Bos taurus Tetratricopeptide repeat domain 19 (TTC19)

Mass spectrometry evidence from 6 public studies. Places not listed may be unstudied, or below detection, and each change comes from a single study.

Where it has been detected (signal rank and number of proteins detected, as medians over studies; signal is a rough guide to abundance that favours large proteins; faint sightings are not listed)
  sperm [#660 of 1700 (3 studies, 530 to 930)]
  embryo [#860 of 1700 (1 study)]
  4-6 cell embryo [#890 of 1600 (1 study)]
  8-12 cell embryo [#1100 of 1600 (1 study)]
  kidney [#2400 of 5200 (1 study)]